## Gallus gallus NSA2 (Ribosome biogenesis protein NSA2 homolog)

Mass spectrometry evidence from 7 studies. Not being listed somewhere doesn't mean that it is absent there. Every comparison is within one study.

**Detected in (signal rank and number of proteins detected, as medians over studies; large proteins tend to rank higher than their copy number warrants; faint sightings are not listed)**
* chondrogenic micromass culture; rank 1600 of 5900 (1 study)
* midbrain; rank 1600 of 5800 (1 study)
* bursa of Fabricius (Gallus gallus with Reticuloendotheliosis virus); rank 2300 of 5600 (1 study)
* liver; rank 2800 of 5300 (1 study)
* brain; rank 3600 of 6300 (1 study)
* DT40 cells; rank 3800 of 6100 (1 study)

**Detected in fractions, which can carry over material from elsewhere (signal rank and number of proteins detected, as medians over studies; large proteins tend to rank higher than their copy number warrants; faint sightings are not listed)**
* DT40 cells, chromatin; rank 830 of 4200 (1 study)

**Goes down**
* chondrogenic micromass cultures from chicken embryonic limb bud chondroprogenitor cells | day 15 vs day 1 of chondrogenic culture | 1.8× (n=3)
* chondrogenic micromass cultures from chicken embryonic limb bud chondroprogenitor cells | day 6 vs day 1 of chondrogenic culture | 1.9× (n=3)